== SBT2.3 (Subtilisin-like protease SBT2.3), Arabidopsis thaliana ==

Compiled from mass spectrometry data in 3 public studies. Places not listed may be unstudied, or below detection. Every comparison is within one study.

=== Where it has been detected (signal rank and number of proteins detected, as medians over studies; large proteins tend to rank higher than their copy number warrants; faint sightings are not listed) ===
leaf	#2600 of 4300 (1 study)

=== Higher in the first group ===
cold acclimation vs non-acclimated, in apoplastic cell wall-associated proteins extracted with CaCl2 from rosettes of Arabidopsis thaliana accession Col-0: 1.8× (n=4)

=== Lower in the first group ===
nitrogen starvation vs control with nitrogen, in Arabidopsis thaliana Col-0 plants: 8.2× (n=4)
nitrogen starvation vs control with nitrogen, in atg7 knockout, in Arabidopsis thaliana plants: 12× (n=4)
nitrogen starvation vs control with nitrogen, in atg8 nine-gene mutant, in Arabidopsis thaliana plants: 18× (n=4)